Tnfrsf23 Tumor necrosis factor receptor superfamily member 23 in Mus musculus

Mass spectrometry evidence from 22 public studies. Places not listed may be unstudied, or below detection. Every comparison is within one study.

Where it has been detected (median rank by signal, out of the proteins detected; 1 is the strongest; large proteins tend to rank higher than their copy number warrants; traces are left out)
• pancreatic cancer cells — #3300 of 7100 (1 study)
• fibroblasts — #3500 of 7900 (1 study)
• lung fibroblasts — #3400 of 7100 (1 study)
• podocytes — #4000 of 7400 (1 study)
• small cell lung cancer cells — #3700 of 5700 (1 study)
• embryonic fibroblasts — #4600 of 8500 (4 studies, 1900 to 5400)
• liver sinusoidal endothelial cells — #4400 of 6500 (1 study)
• bone marrow-derived macrophages — #5400 of 7800 (1 study)
• kidney glomerulus — #5900 of 8800 (1 study)

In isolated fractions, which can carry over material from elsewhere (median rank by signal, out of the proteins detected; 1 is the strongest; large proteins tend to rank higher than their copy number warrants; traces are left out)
• prostate organoids, culture medium — #72 of 280 (1 study)
• 9091 pancreatic cancer cells, culture medium — #710 of 2700 (1 study)
• small intestinal epithelial cells, membranes — #1600 of 6400 (1 study)

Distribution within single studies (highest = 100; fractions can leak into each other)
• fractions of 4T1 cells: motile vesicles 100, small extracellular vesicles 62, 2800 g pellet 27, large extracellular vesicles 18, down to blebbisomes 14

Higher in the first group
• Compound 27 Elovl1 inhibitor (7 days) vs vehicle, in membrane fraction of bone marrow cells from INR leukemic mice co-cultured with bone marrow endothelial cells: 1.8x (n=3)
• 24 h starvation vs untreated, in cultured Kras-driven mouse cancer cells (PMXS vector control line): 1.4x (n=3)
• Dot1l knockout vs wild type, in mouse CD8 T cells activated and expanded in culture for 8 days: 1.7x (n=4)
• 450 mOsm/l medium vs 350 mOsm/l control, both at 37 °C, in quiescent primary lung fibroblasts from mice, grown to confluence in culture: 1.4x (n=2)
• low arginine vs normal arginine medium, both with DMSO, in mouse MBEC4 brain microvascular endothelial cells: 1.6x (n=3)
• low arginine vs normal arginine medium, both with GCN2iB, in mouse MBEC4 brain microvascular endothelial cells: 2.4x (n=3)
• GCN2iB vs DMSO, in low arginine medium, in mouse MBEC4 brain microvascular endothelial cells: 1.6x (n=3)

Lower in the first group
• trametinib plus nintedanib (3 days) vs untreated, in secreted proteins in concentrated culture supernatant of mouse 9091 pancreatic cancer cells: 4x (n=3)
• trametinib plus nintedanib (7 days) vs untreated, in secreted proteins in concentrated culture supernatant of mouse 9091 pancreatic cancer cells: 4.8x (n=3)
• medium from Atg7 knockout adipocytes vs medium from wild type adipocytes, both on high-fat diet, in medium conditioned for 24 h by gonadal white adipose tissue adipocytes from high-fat-diet-fed mice: 2.1x (n=4)
• Foxn1 overexpression vs GFP control, both in hypoxia, in cultured mouse keratinocytes co-cultured with dermal fibroblasts: 1.6x

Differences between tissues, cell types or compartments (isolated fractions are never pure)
• MoVes vs small EVs, in extracellular vesicles from mouse 4T1 breast cancer cells: 1.8x higher (n=3)
• MoVes vs large EVs, in extracellular vesicles from mouse 4T1 breast cancer cells: 4.7x higher (n=3)